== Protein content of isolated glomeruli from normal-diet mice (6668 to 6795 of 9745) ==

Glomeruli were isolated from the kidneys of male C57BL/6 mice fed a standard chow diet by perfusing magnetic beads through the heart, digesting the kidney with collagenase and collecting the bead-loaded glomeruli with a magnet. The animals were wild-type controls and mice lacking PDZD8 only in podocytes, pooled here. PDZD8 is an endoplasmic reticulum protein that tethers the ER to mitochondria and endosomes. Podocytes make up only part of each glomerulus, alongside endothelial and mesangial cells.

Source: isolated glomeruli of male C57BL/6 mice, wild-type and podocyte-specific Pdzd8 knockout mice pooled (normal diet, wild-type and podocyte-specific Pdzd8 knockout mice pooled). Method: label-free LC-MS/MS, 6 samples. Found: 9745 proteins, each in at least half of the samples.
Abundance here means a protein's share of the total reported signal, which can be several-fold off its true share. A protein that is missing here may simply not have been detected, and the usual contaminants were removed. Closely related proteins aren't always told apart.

{"Rank": 6668, "Gene name": "Lrp6", "Accession": "O88572", "Description": "Low-density lipoprotein receptor-related protein 6", "Share (ppm)": 3.8}
{"Rank": 6669, "Gene name": "Treh", "Accession": "Q9JLT2", "Description": "Trehalase", "Share (ppm)": 3.8}
{"Rank": 6670, "Gene name": "Poc5", "Accession": "Q9DBS8", "Description": "Centrosomal protein POC5", "Share (ppm)": 3.8}
{"Rank": 6671, "Gene name": "Naaa", "Accession": "Q9D7V9", "Description": "N-acylethanolamine-hydrolyzing acid amidase", "Share (ppm)": 3.8}
{"Rank": 6672, "Gene name": "Ctdsp2", "Accession": "Q8BX07", "Description": "Carboxy-terminal domain RNA polymerase II polypeptide A small phosphatase 2", "Share (ppm)": 3.8}
{"Rank": 6673, "Gene name": "Lrrc8b", "Accession": "Q5DU41", "Description": "Volume-regulated anion channel subunit LRRC8B", "Share (ppm)": 3.8}
{"Rank": 6674, "Gene name": "Mrps24", "Accession": "Q9CQV5", "Description": "Small ribosomal subunit protein uS3m", "Share (ppm)": 3.8}
{"Rank": 6675, "Gene name": "Paqr3", "Accession": "Q6TCG8", "Description": "Progestin and adipoQ receptor family member 3", "Share (ppm)": 3.8}
{"Rank": 6676, "Gene name": "Itpk1", "Accession": "Q8BYN3", "Description": "Inositol-tetrakisphosphate 1-kinase", "Share (ppm)": 3.8}
{"Rank": 6677, "Gene name": "Vgll4", "Accession": "Q80V24", "Description": "Transcription cofactor vestigial-like protein 4", "Share (ppm)": 3.8}
{"Rank": 6678, "Gene name": "Lpcat4", "Accession": "Q6NVG1", "Description": "Lysophospholipid acyltransferase LPCAT4", "Share (ppm)": 3.8}
{"Rank": 6679, "Gene name": "Hax1", "Accession": "O35387", "Description": "HCLS1-associated protein X-1", "Share (ppm)": 3.8}
{"Rank": 6680, "Gene name": "Kcnj16", "Accession": "Q9Z307", "Description": "Inward rectifier potassium channel 16", "Share (ppm)": 3.8}
{"Rank": 6681, "Gene name": "Fbxo10", "Accession": "Q7TQF2", "Description": "F-box only protein 10", "Share (ppm)": 3.8}
{"Rank": 6682, "Gene name": "Zmym5", "Accession": "Q3U2E2", "Description": "Zinc finger MYM-type protein 5", "Share (ppm)": 3.8}
{"Rank": 6683, "Gene name": "Mlxip", "Accession": "Q2VPU4", "Description": "MLX-interacting protein", "Share (ppm)": 3.8}
{"Rank": 6684, "Gene name": "Rsrc2", "Accession": "A2RTL5", "Description": "Arginine/serine-rich coiled-coil protein 2", "Share (ppm)": 3.8}
{"Rank": 6685, "Gene name": "Cyp2u1", "Accession": "Q9CX98", "Description": "Cytochrome P450 2U1", "Share (ppm)": 3.8}
{"Rank": 6686, "Gene name": "Dhx58", "Accession": "Q99J87", "Description": "ATP-dependent RNA helicase DHX58", "Share (ppm)": 3.8}
{"Rank": 6687, "Gene name": "Ttyh3", "Accession": "Q6P5F7", "Description": "Protein tweety homolog 3", "Share (ppm)": 3.8}
{"Rank": 6688, "Gene name": "Pomt1", "Accession": "Q8R2R1", "Description": "Protein O-mannosyl-transferase 1", "Share (ppm)": 3.8}
{"Rank": 6689, "Gene name": "Prdm10", "Accession": "Q3UTQ7", "Description": "PR domain zinc finger protein 10", "Share (ppm)": 3.8}
{"Rank": 6690, "Gene name": "Med10", "Accession": "Q9CXU0", "Description": "Mediator of RNA polymerase II transcription subunit 10", "Share (ppm)": 3.8}
{"Rank": 6691, "Gene name": "Ftsj3", "Accession": "Q9DBE9", "Description": "pre-rRNA 2'-O-ribose RNA methyltransferase FTSJ3", "Share (ppm)": 3.8}
{"Rank": 6692, "Gene name": "Gon4l", "Accession": "Q9DB00", "Description": "GON-4-like protein", "Share (ppm)": 3.8}
{"Rank": 6693, "Gene name": "Pdgfd", "Accession": "Q925I7", "Description": "Platelet-derived growth factor D", "Share (ppm)": 3.8}
{"Rank": 6694, "Gene name": "Gdap2", "Accession": "Q9DBL2", "Description": "Ganglioside-induced differentiation-associated protein 2", "Share (ppm)": 3.8}
{"Rank": 6695, "Gene name": "Nagpa", "Accession": "Q8BJ48", "Description": "N-acetylglucosamine-1-phosphodiester alpha-N-acetylglucosaminidase", "Share (ppm)": 3.8}
{"Rank": 6696, "Gene name": "Custos", "Accession": "Q3UY34", "Description": "Protein CUSTOS", "Share (ppm)": 3.8}
{"Rank": 6697, "Gene name": "Slc30a5", "Accession": "Q8R4H9", "Description": "Proton-coupled zinc antiporter SLC30A5", "Share (ppm)": 3.8}
{"Rank": 6698, "Gene name": "Fam184a", "Accession": "E9PW83", "Description": "Family with sequence similarity 184, member A", "Share (ppm)": 3.8}
{"Rank": 6699, "Gene name": "Nckap5l", "Accession": "Q6GQX2", "Description": "Nck-associated protein 5-like", "Share (ppm)": 3.8}
{"Rank": 6700, "Gene name": "Abcb6", "Accession": "Q9DC29", "Description": "ATP-binding cassette sub-family B member 6", "Share (ppm)": 3.8}
{"Rank": 6701, "Gene name": "Gpc1", "Accession": "Q9QZF2", "Description": "Glypican-1", "Share (ppm)": 3.8}
{"Rank": 6702, "Gene name": "Slc12a7", "Accession": "Q9WVL3", "Description": "Solute carrier family 12 member 7", "Share (ppm)": 3.8}
{"Rank": 6703, "Gene name": "Stard10", "Accession": "Q9JMD3", "Description": "START domain-containing protein 10", "Share (ppm)": 3.8}
{"Rank": 6704, "Gene name": "Dtnbp1", "Accession": "Q91WZ8", "Description": "Dysbindin", "Share (ppm)": 3.7}
{"Rank": 6705, "Gene name": "Orc4", "Accession": "O88708", "Description": "Origin recognition complex subunit 4", "Share (ppm)": 3.7}
{"Rank": 6706, "Gene name": "Ctu1", "Accession": "Q99J10", "Description": "Cytoplasmic tRNA 2-thiolation protein 1", "Share (ppm)": 3.7}
{"Rank": 6707, "Gene name": "COA4", "Accession": "Q8BT51", "Description": "Cytochrome c oxidase assembly factor 4 homolog, mitochondrial", "Share (ppm)": 3.7}
{"Rank": 6708, "Gene name": "Mynn", "Accession": "Q99MD8", "Description": "Myoneurin", "Share (ppm)": 3.7}
{"Rank": 6709, "Gene name": "Tia1", "Accession": "P52912", "Description": "Cytotoxic granule associated RNA binding protein TIA1", "Share (ppm)": 3.7}
{"Rank": 6710, "Gene name": "Ptma", "Accession": "P26350", "Description": "Prothymosin alpha", "Share (ppm)": 3.7}
{"Rank": 6711, "Gene name": "Nfe2l1", "Accession": "Q61985", "Description": "Endoplasmic reticulum membrane sensor NFE2L1", "Share (ppm)": 3.7}
{"Rank": 6712, "Gene name": "Bbs4", "Accession": "Q8C1Z7", "Description": "BBSome complex member BBS4", "Share (ppm)": 3.7}
{"Rank": 6713, "Gene name": "Smdt1", "Accession": "Q9DB10", "Description": "Essential MCU regulator, mitochondrial", "Share (ppm)": 3.7}
{"Rank": 6714, "Gene name": "Itpkc", "Accession": "Q7TS72", "Description": "Inositol-trisphosphate 3-kinase C", "Share (ppm)": 3.7}
{"Rank": 6715, "Gene name": "Lmx1b", "Accession": "O88609", "Description": "LIM homeobox transcription factor 1-beta", "Share (ppm)": 3.7}
{"Rank": 6716, "Gene name": "Bcl2l2", "Accession": "P70345", "Description": "Bcl-2-like protein 2", "Share (ppm)": 3.7}
{"Rank": 6717, "Gene name": "Lipc", "Accession": "P27656", "Description": "Hepatic triacylglycerol lipase", "Share (ppm)": 3.7}
{"Rank": 6718, "Gene name": "Tmem70", "Accession": "Q921N7", "Description": "Transmembrane protein 70, mitochondrial", "Share (ppm)": 3.7}
{"Rank": 6719, "Gene name": "Hmces", "Accession": "Q8R1M0", "Description": "Abasic site processing protein HMCES", "Share (ppm)": 3.7}
{"Rank": 6720, "Gene name": "Pwwp2b", "Accession": "E9Q9M8", "Description": "PWWP domain-containing protein 2B", "Share (ppm)": 3.7}
{"Rank": 6721, "Gene name": "Mlh1", "Accession": "Q9JK91", "Description": "DNA mismatch repair protein Mlh1", "Share (ppm)": 3.7}
{"Rank": 6722, "Gene name": "Trmt11", "Accession": "Q9CWH5", "Description": "tRNA (guanine(10)-N(2))-methyltransferase TRMT11", "Share (ppm)": 3.7}
{"Rank": 6723, "Gene name": "Trim35", "Accession": "Q8C006", "Description": "E3 ubiquitin-protein ligase TRIM35", "Share (ppm)": 3.7}
{"Rank": 6724, "Gene name": "Prx", "Accession": "O55103", "Description": "Periaxin", "Share (ppm)": 3.7}
{"Rank": 6725, "Gene name": "Rnaseh1", "Accession": "O70338", "Description": "Ribonuclease H1", "Share (ppm)": 3.7}
{"Rank": 6726, "Gene name": "Zc3h12a", "Accession": "Q5D1E7", "Description": "Endoribonuclease ZC3H12A", "Share (ppm)": 3.7}
{"Rank": 6727, "Gene name": "Mrpl14", "Accession": "Q9D1I6", "Description": "Large ribosomal subunit protein uL14m", "Share (ppm)": 3.7}
{"Rank": 6728, "Gene name": "Dusp16", "Accession": "Q6PCP3", "Description": "Protein-serine/threonine phosphatase", "Share (ppm)": 3.7}
{"Rank": 6729, "Gene name": "Dse", "Accession": "Q8BLI4", "Description": "Dermatan-sulfate epimerase", "Share (ppm)": 3.7}
{"Rank": 6730, "Gene name": "Nhej1", "Accession": "Q3KNJ2", "Description": "Non-homologous end-joining factor 1", "Share (ppm)": 3.7}
{"Rank": 6731, "Gene name": "Nol3", "Accession": "Q9D1X0", "Description": "Nucleolar protein 3", "Share (ppm)": 3.7}
{"Rank": 6732, "Gene name": "Saal1", "Accession": "Q9D2C2", "Description": "Protein SAAL1", "Share (ppm)": 3.6}
{"Rank": 6733, "Gene name": "Pdcd7", "Accession": "Q9WTY1", "Description": "Programmed cell death protein 7", "Share (ppm)": 3.6}
{"Rank": 6734, "Gene name": "Prr12", "Accession": "E9PYL2", "Description": "Proline-rich protein 12", "Share (ppm)": 3.6}
{"Rank": 6735, "Gene name": "Rab3il1", "Accession": "Q8VDV3", "Description": "Guanine nucleotide exchange factor for Rab-3A", "Share (ppm)": 3.6}
{"Rank": 6736, "Gene name": "Tmc6", "Accession": "Q7TN60", "Description": "Transmembrane channel-like protein 6", "Share (ppm)": 3.6}
{"Rank": 6737, "Gene name": "Stard5", "Accession": "Q9EPQ7", "Description": "StAR-related lipid transfer protein 5", "Share (ppm)": 3.6}
{"Rank": 6738, "Gene name": "Wipi1", "Accession": "Q8R3E3", "Description": "WD repeat domain phosphoinositide-interacting protein 1", "Share (ppm)": 3.6}
{"Rank": 6739, "Gene name": "Tigar", "Accession": "Q8BZA9", "Description": "Fructose-2,6-bisphosphatase TIGAR", "Share (ppm)": 3.6}
{"Rank": 6740, "Gene name": "Tmem87b", "Accession": "Q8BKU8", "Description": "Transmembrane protein 87B", "Share (ppm)": 3.6}
{"Rank": 6741, "Gene name": "Thnsl1", "Accession": "Q8BH55", "Description": "Threonine synthase-like 1", "Share (ppm)": 3.6}
{"Rank": 6742, "Gene name": "Tmem131", "Accession": "O70472", "Description": "Transmembrane protein 131", "Share (ppm)": 3.6}
{"Rank": 6743, "Gene name": "Ces1c", "Accession": "P23953", "Description": "Carboxylesterase 1C", "Share (ppm)": 3.6}
{"Rank": 6744, "Gene name": "Znf318", "Accession": "Q99PP2", "Description": "Zinc finger protein 318", "Share (ppm)": 3.6}
{"Rank": 6745, "Gene name": "Cradd", "Accession": "O88843", "Description": "Death domain-containing protein CRADD", "Share (ppm)": 3.6}
{"Rank": 6746, "Gene name": "Tead3", "Accession": "P70210", "Description": "Transcriptional enhancer factor TEF-5", "Share (ppm)": 3.6}
{"Rank": 6747, "Gene name": "Naxe", "Accession": "Q8K4Z3", "Description": "NAD(P)H-hydrate epimerase", "Share (ppm)": 3.6}
{"Rank": 6748, "Gene name": "Obsl1", "Accession": "D3YYU8", "Description": "Obscurin-like protein 1", "Share (ppm)": 3.6}
{"Rank": 6749, "Gene name": "Foxj2", "Accession": "Q9ES18", "Description": "Forkhead box protein J2", "Share (ppm)": 3.6}
{"Rank": 6750, "Gene name": "Gcnt1", "Accession": "Q09324", "Description": "Beta-1,3-galactosyl-O-glycosyl-glycoprotein beta-1,6-N-acetylglucosaminyltransferase", "Share (ppm)": 3.6}
{"Rank": 6751, "Gene name": "F7", "Accession": "P70375", "Description": "Coagulation factor VII", "Share (ppm)": 3.6}
{"Rank": 6752, "Gene name": "Ttc4", "Accession": "Q8R3H9", "Description": "Tetratricopeptide repeat protein 4", "Share (ppm)": 3.6}
{"Rank": 6753, "Gene name": "Dhx34", "Accession": "Q9DBV3", "Description": "Probable ATP-dependent RNA helicase DHX34", "Share (ppm)": 3.6}
{"Rank": 6754, "Gene name": "Slc4a7", "Accession": "Q8BTY2", "Description": "Sodium bicarbonate cotransporter 3", "Share (ppm)": 3.6}
{"Rank": 6755, "Gene name": "Shb", "Accession": "Q6PD21", "Description": "SH2 domain-containing adapter protein B", "Share (ppm)": 3.6}
{"Rank": 6756, "Gene name": "Znf532", "Accession": "Q6NXK2", "Description": "Zinc finger protein 532", "Share (ppm)": 3.6}
{"Rank": 6757, "Gene name": "Ergic2", "Accession": "Q9CR89", "Description": "Endoplasmic reticulum-Golgi intermediate compartment protein 2", "Share (ppm)": 3.6}
{"Rank": 6758, "Gene name": "Creg2", "Accession": "Q8BGC9", "Description": "Protein CREG2", "Share (ppm)": 3.6}
{"Rank": 6759, "Gene name": "Evc2", "Accession": "Q8K1G2", "Description": "Limbin", "Share (ppm)": 3.6}
{"Rank": 6760, "Gene name": "Pde9a", "Accession": "O70628", "Description": "High affinity cGMP-specific 3',5'-cyclic phosphodiesterase 9A", "Share (ppm)": 3.6}
{"Rank": 6761, "Gene name": "Syn1", "Accession": "O88935", "Description": "Synapsin-1", "Share (ppm)": 3.6}
{"Rank": 6762, "Gene name": "Mrps11", "Accession": "Q9DCA2", "Description": "Small ribosomal subunit protein uS11m", "Share (ppm)": 3.6}
{"Rank": 6763, "Gene name": "Gtf2h1", "Accession": "Q9DBA9", "Description": "General transcription factor IIH subunit 1", "Share (ppm)": 3.6}
{"Rank": 6764, "Gene name": "Ramp2", "Accession": "Q9WUP0", "Description": "Receptor activity-modifying protein 2", "Share (ppm)": 3.6}
{"Rank": 6765, "Gene name": "Nfkbia", "Accession": "Q9Z1E3", "Description": "NF-kappa-B inhibitor alpha", "Share (ppm)": 3.6}
{"Rank": 6766, "Gene name": "Pafah1b3", "Accession": "Q61205", "Description": "Platelet-activating factor acetylhydrolase IB subunit alpha1", "Share (ppm)": 3.6}
{"Rank": 6767, "Gene name": "Tlk2", "Accession": "O55047", "Description": "Serine/threonine-protein kinase tousled-like 2", "Share (ppm)": 3.6}
{"Rank": 6768, "Gene name": "Mettl9", "Accession": "Q9EPL4", "Description": "Protein-L-histidine N-pros-methyltransferase", "Share (ppm)": 3.6}
{"Rank": 6769, "Gene name": "Piezo2", "Accession": "Q8CD54", "Description": "Piezo-type mechanosensitive ion channel component 2", "Share (ppm)": 3.6}
{"Rank": 6770, "Gene name": "Rcbtb2", "Accession": "Q99LJ7", "Description": "RCC1 and BTB domain-containing protein 2", "Share (ppm)": 3.5}
{"Rank": 6771, "Gene name": "Pomk", "Accession": "Q3TUA9", "Description": "Protein O-mannose kinase", "Share (ppm)": 3.5}
{"Rank": 6772, "Gene name": "Nanp", "Accession": "Q9CPT3", "Description": "N-acylneuraminate-9-phosphatase", "Share (ppm)": 3.5}
{"Rank": 6773, "Gene name": "Nfatc4", "Accession": "Q8K120", "Description": "Nuclear factor of activated T-cells, cytoplasmic 4", "Share (ppm)": 3.5}
{"Rank": 6774, "Gene name": "Lrp1b", "Accession": "Q9JI18", "Description": "Low-density lipoprotein receptor-related protein 1B", "Share (ppm)": 3.5}
{"Rank": 6775, "Gene name": "Ift25", "Accession": "Q9D6H2", "Description": "Intraflagellar transport protein 25 homolog", "Share (ppm)": 3.5}
{"Rank": 6776, "Gene name": "Gpihbp1", "Accession": "Q9D1N2", "Description": "Glycosylphosphatidylinositol-anchored high density lipoprotein-binding protein 1", "Share (ppm)": 3.5}
{"Rank": 6777, "Gene name": "Vmp1", "Accession": "Q99KU0", "Description": "Vacuole membrane protein 1", "Share (ppm)": 3.5}
{"Rank": 6778, "Gene name": "Ints15", "Accession": "Q8BGA7", "Description": "Integrator complex subunit 15", "Share (ppm)": 3.5}
{"Rank": 6779, "Gene name": "Arxes1", "Accession": "C0HK79", "Description": "Adipocyte-related X-chromosome expressed sequence 1", "Share (ppm)": 3.5}
{"Rank": 6780, "Gene name": "Tmub1", "Accession": "Q9JMG3", "Description": "Transmembrane and ubiquitin-like domain-containing protein 1", "Share (ppm)": 3.5}
{"Rank": 6781, "Gene name": "Fbxo28", "Accession": "Q8BIG4", "Description": "F-box only protein 28", "Share (ppm)": 3.5}
{"Rank": 6782, "Gene name": "B3GNT2", "Accession": "Q9Z222", "Description": "N-acetyllactosaminide beta-1,3-N-acetylglucosaminyltransferase 2", "Share (ppm)": 3.5}
{"Rank": 6783, "Gene name": "Tnfaip1", "Accession": "O70479", "Description": "BTB/POZ domain-containing adapter for CUL3-mediated RhoA degradation protein 2", "Share (ppm)": 3.5}
{"Rank": 6784, "Gene name": "Actr5", "Accession": "Q80US4", "Description": "Actin-related protein 5", "Share (ppm)": 3.5}
{"Rank": 6785, "Gene name": "Sergef", "Accession": "Q80YD6", "Description": "Secretion-regulating guanine nucleotide exchange factor", "Share (ppm)": 3.5}
{"Rank": 6786, "Gene name": "Glce", "Accession": "Q9EPS3", "Description": "D-glucuronyl C5-epimerase", "Share (ppm)": 3.5}
{"Rank": 6787, "Gene name": "Mettl25", "Accession": "Q6NXH8", "Description": "Probable methyltransferase-like protein 25", "Share (ppm)": 3.5}
{"Rank": 6788, "Gene name": "Gtpbp3", "Accession": "Q923K4", "Description": "5-taurinomethyluridine-[tRNA] synthase subunit GTPB3, mitochondrial", "Share (ppm)": 3.5}
{"Rank": 6789, "Gene name": "Abca3", "Accession": "Q8R420", "Description": "Phospholipid-transporting ATPase ABCA3", "Share (ppm)": 3.5}
{"Rank": 6790, "Gene name": "Snx16", "Accession": "Q8C080", "Description": "Sorting nexin-16", "Share (ppm)": 3.5}
{"Rank": 6791, "Gene name": "Prkn", "Accession": "Q9WVS6", "Description": "E3 ubiquitin-protein ligase parkin", "Share (ppm)": 3.5}
{"Rank": 6792, "Gene name": "Caap1", "Accession": "Q8VDY9", "Description": "Caspase activity and apoptosis inhibitor 1", "Share (ppm)": 3.5}
{"Rank": 6793, "Gene name": "Slc5a8", "Accession": "Q8BYF6", "Description": "Sodium-coupled monocarboxylate transporter 1", "Share (ppm)": 3.5}
{"Rank": 6794, "Gene name": "Yrdc", "Accession": "Q3U5F4", "Description": "Threonylcarbamoyl-AMP synthase", "Share (ppm)": 3.5}
{"Rank": 6795, "Gene name": "Gprasp1", "Accession": "Q5U4C1", "Description": "G-protein coupled receptor-associated sorting protein 1", "Share (ppm)": 3.5}